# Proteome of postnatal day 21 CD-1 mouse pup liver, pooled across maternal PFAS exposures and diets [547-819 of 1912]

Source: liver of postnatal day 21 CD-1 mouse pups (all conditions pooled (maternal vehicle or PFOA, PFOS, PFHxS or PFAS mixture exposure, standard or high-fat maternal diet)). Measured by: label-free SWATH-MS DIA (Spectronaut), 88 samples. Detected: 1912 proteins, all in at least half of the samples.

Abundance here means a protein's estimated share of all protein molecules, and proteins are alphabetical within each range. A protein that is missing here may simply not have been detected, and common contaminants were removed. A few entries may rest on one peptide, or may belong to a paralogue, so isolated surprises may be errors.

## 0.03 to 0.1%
gene	name
Canx	Calnexin
Cox6c	Cytochrome c oxidase subunit 6C
Ddx39a	ATP-dependent RNA helicase DDX39A
Eif4a3	Eukaryotic initiation factor 4A-III
Gcsh	Glycine cleavage system H protein, mitochondrial
Gsto1	Glutathione S-transferase omega-1
Hnrnpab	Heterogeneous nuclear ribonucleoprotein A/B
Hsd17b12	Very-long-chain 3-oxoacyl-CoA reductase
Kmo	Kynurenine 3-monooxygenase
Myl12b	Myosin regulatory light chain 12B
Ndufa9	NADH dehydrogenase [ubiquinone] 1 alpha subcomplex subunit 9, mitochondrial
Ndufv1	NADH dehydrogenase [ubiquinone] flavoprotein 1, mitochondrial
Nqo2	Ribosyldihydronicotinamide dehydrogenase [quinone]
Pdha1	Pyruvate dehydrogenase E1 component subunit alpha, somatic form, mitochondrial
Pls3	Plastin-3
Ptms	Parathymosin
Rpl27	Large ribosomal subunit protein eL27
Rpl29	Large ribosomal subunit protein eL29
Rpl35a	Large ribosomal subunit protein eL33
Rps2	Small ribosomal subunit protein uS5
Serpina3n	Serine protease inhibitor A3N
Snrpd3	Small nuclear ribonucleoprotein Sm D3
Tpt1	Translationally-controlled tumor protein
Trap1	Heat shock protein 75 kDa, mitochondrial
Tubb2a	Tubulin beta-2A chain
Vdac2	Non-selective voltage-gated ion channel VDAC2

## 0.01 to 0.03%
gene	protein_name
Aadac	Arylacetamide deacetylase
Aadat	Kynurenine/alpha-aminoadipate aminotransferase, mitochondrial
Aars1	Alanine--tRNA ligase, cytoplasmic
Aass	Alpha-aminoadipic semialdehyde synthase, mitochondrial
Acad10	Acyl-CoA dehydrogenase family member 10
Acad8	Isobutyryl-CoA dehydrogenase, mitochondrial
Acot13	Acyl-coenzyme A thioesterase 13
Actn1	Alpha-actinin-1
Actr2	Actin-related protein 2
Actr3	Actin-related protein 3
Acy1	Aminoacylase-1
Adss2	Adenylosuccinate synthetase isozyme 2
Aimp1	Aminoacyl tRNA synthase complex-interacting multifunctional protein 1
Akr1b1	Aldo-keto reductase family 1 member B1
Akr7a2	Aflatoxin B1 aldehyde reductase member 2
Aldh5a1	Succinate-semialdehyde dehydrogenase, mitochondrial
Anxa4	Annexin A4
Aox3	Aldehyde oxidase 3
Ap1b1	AP-1 complex subunit beta-1
Ap2a2	AP-2 complex subunit alpha-2
Ap2m1	AP-2 complex subunit mu
Ap2s1	AP-2 complex subunit sigma
Apmap	Adipocyte plasma membrane-associated protein
Apoa4	Apolipoprotein A-IV
Arf6	ADP-ribosylation factor 6
Arhgdia	Rho GDP-dissociation inhibitor 1
Arl1	ADP-ribosylation factor-like protein 1
Arpc2	Actin-related protein 2/3 complex subunit 2
Arpc5	Actin-related protein 2/3 complex subunit 5
Atp11c	Phospholipid-transporting ATPase 11C
Atp1a1	Sodium/potassium-transporting ATPase subunit alpha-1
Atp1a2	Sodium/potassium-transporting ATPase subunit alpha-2
Atp5po	ATP synthase peripheral stalk subunit OSCP, mitochondrial
Blvrb	Flavin reductase (NADPH)
Bzw1	eIF5-mimic protein 2
C1qbp	Complement component 1 Q subcomponent-binding protein, mitochondrial
Ca5a	Carbonic anhydrase 5A, mitochondrial
Cald1	Caldesmon 1
Calu	Calumenin
Cap1	Adenylyl cyclase-associated protein 1
Capza2	F-actin-capping protein subunit alpha-2
Cbr4	3-oxoacyl-[acyl-carrier-protein] reductase
Cct5	T-complex protein 1 subunit epsilon
Cdc42	Cell division control protein 42 homolog
Ces2a	Pyrethroid hydrolase Ces2a
Cfl2	Cofilin-2
Chchd3	MICOS complex subunit Mic19
Cluh	Clustered mitochondria protein homolog
Clybl	Citramalyl-CoA lyase, mitochondrial
Cndp2	Cytosolic non-specific dipeptidase
Coasy	Bifunctional coenzyme A synthase
Col1a1	Collagen alpha-1(I) chain
Col1a2	Collagen alpha-2(I) chain
Copa	Coatomer subunit alpha
Copb1	Coatomer subunit beta
Copg1	Coatomer subunit gamma-1
Cotl1	Coactosin-like protein
Cpox	Oxygen-dependent coproporphyrinogen-III oxidase, mitochondrial
Ctsd	Cathepsin D
Cyp27a1	Sterol 26-hydroxylase, mitochondrial
Cyp2b10	Cytochrome P450 2B10
Cyp2b9	Cytochrome P450 2B9
Cyp3a44	Cytochrome P450, CYP3A
Cyp4a12a	Cytochrome P450 4A12A
Dcxr	L-xylulose reductase
Ddb1	DNA damage-binding protein 1
Ddi2	Protein DDI1 homolog 2
Ddx1	ATP-dependent RNA helicase DDX1
Ddx17	Probable ATP-dependent RNA helicase DDX17
Decr2	Peroxisomal 2,4-dienoyl-CoA reductase [(3E)-enoyl-CoA-producing]
Dhdh	Trans-1,2-dihydrobenzene-1,2-diol dehydrogenase
Dhfr	Dihydrofolate reductase
Dnaja1	DnaJ homolog subfamily A member 1
Dnaja2	DnaJ homolog subfamily A member 2
Dnajc3	DnaJ homolog subfamily C member 3
Dnpep	Aspartyl aminopeptidase
Dpp4	Dipeptidyl peptidase 4
Echdc1	Ethylmalonyl-CoA decarboxylase
Echdc3	Enoyl-CoA hydratase domain-containing protein 3, mitochondrial
Eef1b	Elongation factor 1-beta
Eef1d	Elongation factor 1-delta
Ehd3	EH domain-containing protein 3
Eif2s1	Eukaryotic translation initiation factor 2 subunit 1
Eif3a	Eukaryotic translation initiation factor 3 subunit A
Eif3d	Eukaryotic translation initiation factor 3 subunit D
Eif3e	Eukaryotic translation initiation factor 3 subunit E
Eif3f	Eukaryotic translation initiation factor 3 subunit F
Eif4g1	Eukaryotic translation initiation factor 4 gamma 1
Endog	Endonuclease G, mitochondrial
Eprs1	Bifunctional glutamate/proline--tRNA ligase
Fabp4	Fatty acid-binding protein, adipocyte
Fads1	Acyl-CoA (8-3)-desaturase
Fads2	Acyl-CoA 6-desaturase
Fggy	FGGY carbohydrate kinase domain-containing protein
Fkbp11	Peptidyl-prolyl cis-trans isomerase FKBP11
Fmo3	Flavin-containing monooxygenase 3
Fus	RNA-binding protein FUS
Gale	UDP-glucose 4-epimerase
Galm	Galactose mutarotase
Gcat	2-amino-3-ketobutyrate coenzyme A ligase, mitochondrial
Gckr	Glucokinase regulatory protein
Gclm	Glutamate--cysteine ligase regulatory subunit
Glrx3	Glutaredoxin-3
Glyat	Glycine N-acyltransferase
Gnb1	Guanine nucleotide-binding protein G(I)/G(S)/G(T) subunit beta-1
Gstm3	Glutathione S-transferase Mu 3
Gulo	L-gulonolactone oxidase
Hal	Histidine ammonia-lyase
Hdhd3	Haloacid dehalogenase-like hydrolase domain-containing protein 3
Hebp1	Heme-binding protein 1
Hibch	3-hydroxyisobutyryl-CoA hydrolase, mitochondrial
Hmgcs1	Hydroxymethylglutaryl-CoA synthase, cytoplasmic
Hnrnpc	Heterogeneous nuclear ribonucleoproteins C1/C2
Hnrnpf	Heterogeneous nuclear ribonucleoprotein F
Hnrnpm	Heterogeneous nuclear ribonucleoprotein M
Hpx	Hemopexin
Hsd17b11	Estradiol 17-beta-dehydrogenase 11
Hsd17b8	(3R)-3-hydroxyacyl-CoA dehydrogenase
Hsd3b3	3 beta-hydroxysteroid dehydrogenase/Delta 5-->4-isomerase type 3
Hyi	Putative hydroxypyruvate isomerase
Hyou1	Hypoxia up-regulated protein 1
Idh3b	Isocitrate dehydrogenase
Idh3g	Isocitrate dehydrogenase [NAD] subunit gamma 1, mitochondrial
Iigp1	Interferon-inducible GTPase 1
Iqgap2	Ras GTPase-activating-like protein IQGAP2
Isoc2a	Isochorismatase domain-containing protein 2A
Khdrbs1	KH domain-containing, RNA-binding, signal transduction-associated protein 1
Khsrp	Far upstream element-binding protein 2
Kng1	Kininogen-1
Kynu	Kynureninase
Lmna	Prelamin-A/C
Lmnb1	Lamin-B1
Lrpprc	Leucine-rich PPR motif-containing protein, mitochondrial
Macrod1	ADP-ribose glycohydrolase MACROD1
Macroh2a1	Core histone macro-H2A.1
Mal2	Protein MAL2
Manf	Mesencephalic astrocyte-derived neurotrophic factor
Mccc1	Methylcrotonoyl-CoA carboxylase subunit alpha, mitochondrial
Mccc2	Methylcrotonoyl-CoA carboxylase beta chain, mitochondrial
Mpc2	Mitochondrial pyruvate carrier 2
Mrpl12	Large ribosomal subunit protein bL12m
Msra	Mitochondrial peptide methionine sulfoxide reductase
Mtap	S-methyl-5'-thioadenosine phosphorylase
Mtnd4	NADH-ubiquinone oxidoreductase chain 4
Myl1	Myosin light chain 1/3, skeletal muscle isoform
Myl6	Myosin light polypeptide 6
Myom1	Myomesin-1
Nadk2	NAD kinase 2, mitochondrial
Ndrg2	Protein NDRG2
Ndufa10	NADH dehydrogenase [ubiquinone] 1 alpha subcomplex subunit 10, mitochondrial
Ndufa6	NADH dehydrogenase [ubiquinone] 1 alpha subcomplex subunit 6
Ndufab1	Acyl carrier protein, mitochondrial
Ndufb3	NADH dehydrogenase [ubiquinone] 1 beta subcomplex subunit 3
Ndufb5	NADH dehydrogenase [ubiquinone] 1 beta subcomplex subunit 5, mitochondrial
Ndufs3	NADH dehydrogenase [ubiquinone] iron-sulfur protein 3, mitochondrial
Ndufs4	NADH dehydrogenase [ubiquinone] iron-sulfur protein 4, mitochondrial
Ndufs8	NADH dehydrogenase [ubiquinone] iron-sulfur protein 8, mitochondrial
Ndufv2	NADH dehydrogenase [ubiquinone] flavoprotein 2, mitochondrial
Nipsnap3b	Protein NipSnap homolog 3B
Nit1	Deaminated glutathione amidase
Nit2	Omega-amidase NIT2
Nono	Non-POU domain-containing octamer-binding protein
Npm1	Nucleophosmin
Nsdhl	Sterol-4-alpha-carboxylate 3-dehydrogenase, decarboxylating
Nt5c	5'(3')-deoxyribonucleotidase, cytosolic type
Nucks1	Nuclear ubiquitous casein and cyclin-dependent kinase substrate 1
Ogdh	2-oxoglutarate dehydrogenase complex component E1
Ola1	Obg-like ATPase 1
Pabpc1	Polyadenylate-binding protein 1
Park7	Parkinson disease protein 7 homolog
Pdzk1	Na(+)/H(+) exchange regulatory cofactor NHE-RF3
Pgd	6-phosphogluconate dehydrogenase, decarboxylating
Pgls	6-phosphogluconolactonase
Pkm	Pyruvate kinase PKM
Pmm2	Phosphomannomutase 2
Pnpo	Pyridoxine-5'-phosphate oxidase
Ppif	Peptidyl-prolyl cis-trans isomerase F, mitochondrial
Ppp2r1a	Serine/threonine-protein phosphatase 2A 65 kDa regulatory subunit A alpha isoform
Prdx4	Peroxiredoxin-4
Prkar2a	cAMP-dependent protein kinase type II-alpha regulatory subunit
Prkcsh	Glucosidase 2 subunit beta
Psma2	Proteasome subunit alpha type-2
Psma3	Proteasome subunit alpha type-3
Psma5	Proteasome subunit alpha type-5
Psmb2	Proteasome subunit beta type-2
Psmb4	Proteasome subunit beta type-4
Psmc3	26S proteasome regulatory subunit 6A
Psmc5	26S proteasome regulatory subunit 8
Psmd12	26S proteasome non-ATPase regulatory subunit 12
Psmd13	26S proteasome non-ATPase regulatory subunit 13
Psmd2	26S proteasome non-ATPase regulatory subunit 2
Psme3	Proteasome activator complex subunit 3
Pter	N-acetyltaurine hydrolase
Ptges3	Prostaglandin E synthase 3
Pura	Transcriptional activator protein Pur-alpha
Qdpr	Dihydropteridine reductase
Qprt	Nicotinate-nucleotide pyrophosphorylase [carboxylating]
Rab5a	Ras-related protein Rab-5A
Rad23b	UV excision repair protein RAD23 homolog B
Rdh11	Retinol dehydrogenase 11
Rhoa	Transforming protein RhoA
Rpl18a	Large ribosomal subunit protein eL20
Rpl26	Large ribosomal subunit protein uL24
Rpn1	Dolichyl-diphosphooligosaccharide--protein glycosyltransferase subunit 1
Rrbp1	Ribosome-binding protein 1
Rtcb	RNA-splicing ligase RtcB homolog
Sec14l4	SEC14-like protein 4
Sec23a	Protein transport protein Sec23A
Sec31a	Protein transport protein Sec31A
Serpina1a/Serpina1c	Alpha-1-antitrypsin 1-1
Serpinc1	Antithrombin-III
Set	Protein SET
Sh3bgrl	Adapter Sh3bgrl
Skp1	S-phase kinase-associated protein 1
Slc25a1	Tricarboxylate transport protein, mitochondrial
Slc25a11	Mitochondrial 2-oxoglutarate/malate carrier protein
Slc27a5	Long-chain fatty acid transport protein 5
Slc38a3	Sodium-coupled neutral amino acid transporter 3
Slco1b2	Solute carrier organic anion transporter family member 1B2
Snx3	Sorting nexin-3
Spcs3	Signal peptidase complex subunit 3
Sptan1	Spectrin alpha chain, non-erythrocytic 1
Srsf2	Serine/arginine-rich splicing factor 2
Srsf7	Serine/arginine-rich splicing factor 7
Stard10	START domain-containing protein 10
Sult1d1	Sulfotransferase 1 family member D1
Tecr	Very-long-chain enoyl-CoA reductase
Tfg	TFG protein
Tmed2	Transmembrane emp24 domain-containing protein 2
Tpm4	Tropomyosin alpha-4 chain
Tpmt	Thiopurine S-methyltransferase
Ttpa	Alpha-tocopherol transfer protein
Txndc12	Thioredoxin domain-containing protein 12
Txnl1	Thioredoxin-like protein 1
Uba1	Ubiquitin-like modifier-activating enzyme 1
Ube2l3	Ubiquitin-conjugating enzyme E2 L3
Ube2v1	Ubiquitin-conjugating enzyme E2 variant 1
Ugt2a3	UDP-glucuronosyltransferase 2A3
Ugt3a1	UDP-glucuronosyltransferase 3A1
Uqcr10	Cytochrome b-c1 complex subunit 9
Usp5	Ubiquitin carboxyl-terminal hydrolase 5
Vcl	Vinculin
Vdac3	Non-selective voltage-gated ion channel VDAC3
Vps29	Vacuolar protein sorting-associated protein 29
Vps35	Vacuolar protein sorting-associated protein 35
Vwa8	von Willebrand factor A domain-containing protein 8
Wdr1	WD repeat-containing protein 1